**Os05g0549700, threonine synthase in Oryza sativa [B9FLG9]**

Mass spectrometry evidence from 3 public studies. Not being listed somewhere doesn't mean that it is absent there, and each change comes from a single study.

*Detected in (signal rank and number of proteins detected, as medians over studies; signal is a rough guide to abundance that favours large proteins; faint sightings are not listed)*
seed — rank 640 of 6000 (1 study)
leaf — rank 1200 of 7700 (2 studies, 910 to 1500)

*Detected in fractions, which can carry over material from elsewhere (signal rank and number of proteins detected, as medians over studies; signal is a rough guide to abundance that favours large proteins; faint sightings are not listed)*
mature grain, starch granules — rank 350 of 1200 (1 study)

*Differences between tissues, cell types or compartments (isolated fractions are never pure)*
Oryza sativa | seed vs leaf | 1.9-fold higher (n=3)